## PRAM1 PML-RARA-regulated adapter molecule 1, Homo sapiens

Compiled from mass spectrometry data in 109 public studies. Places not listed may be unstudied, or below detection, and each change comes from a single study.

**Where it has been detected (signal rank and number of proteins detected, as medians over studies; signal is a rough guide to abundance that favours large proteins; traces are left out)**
  monocytes; no. 200 of 3000 (3 studies, 200 to 360)
  leukocytes; no. 220 of 880 (1 study)
  neutrophils; no. 400 of 2900 (5 studies, 33 to 490)
  MUTZ-3 cells; no. 560 of 4200 (1 study)
  intermediate monocytes; no. 630 of 4100 (1 study)
  blood neutrophils; no. 590 of 3500 (10 studies, middle half 300 to 950)
  U937 cells; no. 740 of 5400 (6 studies, 510 to 1600)
  TEX cells; no. 890 of 6800 (1 study)
  peripheral blood mononuclear cells; no. 920 of 6100 (4 studies, 610 to 1300)
  U1 cells (Homo sapiens with Human immunodeficiency virus 1); no. 1100 of 6400 (1 study)
  SIG-M5 cells; no. 1000 of 5800 (1 study)
  SKM-1 cells; no. 1100 of 6000 (1 study)
  monocyte-derived macrophages; no. 910 of 3900 (8 studies, middle half 500 to 1500)
  leukemic stem/progenitor cells; no. 1300 of 7800 (1 study)
  low-density neutrophils; no. 870 of 3200 (1 study)
  sputum; no. 780 of 2600 (1 study)
  acute myeloid leukemia cells; no. 1000 of 4300 (1 study)
  microglia; no. 1400 of 7200 (1 study)
  PLB-985 cells; no. 1300 of 5900 (1 study)
  iPSC-derived macrophages; no. 1300 of 4500 (4 studies, 820 to 5000)
  AML blasts; no. 1500 of 5800 (2 studies, 1400 to 1500)
  CD34+ hematopoietic stem/progenitor cells; no. 1700 of 7000 (1 study)
  bone marrow leukemic blasts; no. 960 of 2200 (1 study)
  bronchoalveolar lavage fluid; no. 1200 of 3300 (2 studies, 310 to 2100)
  iPSC-derived microglia; no. 1700 of 6700 (2 studies, 380 to 3000)
  peripheral blood leukocytes; no. 1400 of 4100 (1 study)
  OCI-AML3 cells; no. 1700 of 6000 (1 study)
  NB4 cells; no. 1600 of 4900 (2 studies, 340 to 2900)
  drain fluid; no. 880 of 1500 (1 study)
  macrophages; no. 1500 of 3900 (1 study)
  gingival crevicular fluid (Homo sapiens with microbial community); no. 1200 of 2500 (1 study)
  monocyte-derived dendritic cells; no. 1100 of 2100 (1 study)
  OCI-AML2 cells; no. 1800 of 5200 (2 studies, 1600 to 2000)
  PL-21 cells; no. 1900 of 5700 (1 study)
  mobilized peripheral blood CD34+ cells; no. 2400 of 8300 (1 study)
  bone marrow; no. 1700 of 3800 (2 studies, 1300 to 2100)
  OCI cells; no. 1500 of 2900 (1 study)
  thrombus; no. 1400 of 2300 (1 study)
  CD34+ bone marrow cells; no. 1800 of 4100 (1 study)
  monocyte-derived mature dendritic cells; no. 1800 of 3900 (1 study)
  monocyte-derived mature dendritic cells (Homo sapiens with Human alphaherpesvirus 1); no. 1900 of 3900 (1 study)
  KG-1a cells; no. 2300 of 6000 (1 study)
  HL-60 cells; no. 2300 of 5400 (5 studies, 670 to 2800)
  monocyte-derived mature dendritic cells (Homo sapiens with Human alphaherpesvirus 2); no. 2000 of 3900 (1 study)
  KBM-7 cells; no. 2800 of 7500 (1 study)
  THP-1 cells; no. 2500 of 6100 (6 studies, 1800 to 3500)
  ME-1 cells; no. 2500 of 5800 (1 study)
  KG-1 cells; no. 2600 of 6000 (1 study)
  pelvis bone marrow; no. 2500 of 5500 (1 study)
  peripheral blood leukemia cells; no. 2600 of 5600 (3 studies, 2500 to 3000)
  circulating osteoprogenitor cells; no. 1800 of 2900 (1 study)
  THP-1 macrophages; no. 2200 of 4000 (4 studies, 1200 to 3000)
  AML cells; no. 2800 of 6000 (3 studies, 1700 to 4400)
  MV4-11 cells; no. 3200 of 7400 (1 study)
  mature monocyte-derived dendritic cells (Homo sapiens with human herpesvirus 1); no. 2300 of 3800 (1 study)
  bone marrow plasma cells; no. 2900 of 5900 (1 study)
  mature monocyte-derived dendritic cells; no. 2300 of 3800 (1 study)
  Kasumi-1 cells; no. 2500 of 4200 (1 study)
  mature monocyte-derived dendritic cells (Homo sapiens with human herpesvirus 2); no. 2400 of 3800 (1 study)
  pelvis; no. 3000 of 5400 (1 study)
  vertebra bone marrow; no. 3000 of 5400 (1 study)
  head and neck squamous cell carcinoma tumor; no. 4000 of 9200 (1 study)
  MOLM-13 cells; no. 3200 of 5800 (3 studies, 1600 to 6400)
  pancreatic tumor; no. 3900 of 8200 (2 studies, 3500 to 4200)
  Mono-Mac-6 cells; no. 3300 of 6000 (1 study)
  peripheral blood AML blasts; no. 3300 of 5500 (1 study)
  lung; no. 4600 of 9800 (2 studies, 3500 to 5600)
  MM6 cells; no. 3800 of 5900 (1 study)
  ML-2 cells; no. 3900 of 5800 (1 study)
  mesenchymal stem cells; no. 4500 of 7500 (1 study)
  metastatic pancreatic ductal adenocarcinoma tumor; no. 4700 of 7000 (1 study)

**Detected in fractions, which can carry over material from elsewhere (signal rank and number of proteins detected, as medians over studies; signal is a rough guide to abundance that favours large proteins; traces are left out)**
  neutrophils, neutrophil extracellular traps; no. 150 of 640 (1 study)
  neutrophils, cytosol; no. 270 of 1500 (1 study)

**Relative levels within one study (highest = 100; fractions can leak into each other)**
  Kupffer cells 100
  U-937 cells 100, SIG-M5 cells 69, SKM-1 cells 60, PLB-985 cells 46, down to RS4;11 cells 1
  MOLT-13 cells 100, TALL-104 cells 95, COG-LL-355h cells 57, ALL-PO cells 48, down to MOLT-3 cells 6
  NOMO-1 cells 100, MOLM-16 cells 25

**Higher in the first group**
  human HL-60 cells; ATRA (10 µM, 72 h) vs no ATRA, wild type: 2.7× (n=2)
  human monocyte-derived M1 macrophages (M-CSF differentiated, then LPS and IFN-γ for 2 days); extracellular ORF8 (48 h) vs mock: 1.5× (n=3)
  monocyte-derived myeloid cells from healthy human blood donors; CAF-induced MDSC vs immature dendritic cells: 5.6× (n=3)

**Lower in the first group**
  human acute myeloid leukaemia cells; TGS1 knockdown vs control shRNA: 2.2× (n=3)
  sorted CD14++CD16- classical blood monocytes of adults; ARDS vs healthy control: 2.3× (n=4)
  purified blood neutrophil granulocytes from humans; chronic granulomatous disease vs healthy: 1.6× (n=5)
  CD34-positive hematopoietic stem cells from mobilized peripheral blood of healthy donors, expanded in vitro; 14 days on 3D PDMS scaffolds vs day 0: 1.8× (n=4)
  human HL-60 acute myeloid leukemia cells; venetoclax-azacitidine resistant subline vs parental: 2.1× (n=4)
  human HL-60 clone 15 cells; sodium butyrate plus IL-5 (5 days) vs undifferentiated: 2.4× (n=4)
  human induced pluripotent stem cells 201B7 vs human dermal fibroblasts HDF1388 in culture; iPSC 201B7 vs parental dermal fibroblasts: quantified only in Fibroblasts (n=3)
  early-stage non-small cell lung cancer tumours; large cell neuroendocrine carcinoma vs adenocarcinoma: 1.4× (n=10)
  mitochondria isolated from human MOLM-13 Cas9-expressing leukemia cells; COX4I1 sgRNA vs control sgRNA: 1.4× (n=3)
  surface proteins of human monocyte-derived macrophages differentiated in culture from CD14+ blood monocytes; interferon gamma (M1 polarisation) vs M-CSF-only control: 1.9× (n=2)
  human NB4 promyelocytic leukemia cells differentiated with ATRA for 7 days; SKAP2 knockout vs wild type: 2.7× (n=3)
  undifferentiated human THP-1 monocytic cells; 20 nm ammonium gold nanoparticles (15 µg/mL, 24 h) vs untreated: 2.1× (n=3)

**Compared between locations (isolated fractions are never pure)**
  Homo sapiens; low-density vs normal-density neutrophils, both from G-CSF-treated donors: 1.7× lower (n=6)

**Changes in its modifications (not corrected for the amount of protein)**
  S25 phosphorylation (Q96QH2): human U937 cells (control clones); TNF (3 h) vs DMSO vehicle: 3.6× higher (n=7)
  S25 phosphorylation (Q96QH2): human U937 cells (control clones); TNF plus Smac mimetic plus IDN-6556 vs TNF plus Smac mimetic (3 h): 2.4× lower (n=7)
  S298 phosphorylation (Q96QH2): CMAS knockout THP-1 macrophages stimulated with LPS; lipid-tethered Siglec-9 glycopolypeptide vs vehicle, both with LPS for 5 min: 1.5× lower (n=3)
  S334 phosphorylation (Q96QH2): CMAS knockout THP-1 macrophages stimulated with LPS; lipid-tethered Siglec-9 glycopolypeptide vs vehicle, both with LPS for 5 min: 1.3× lower (n=3)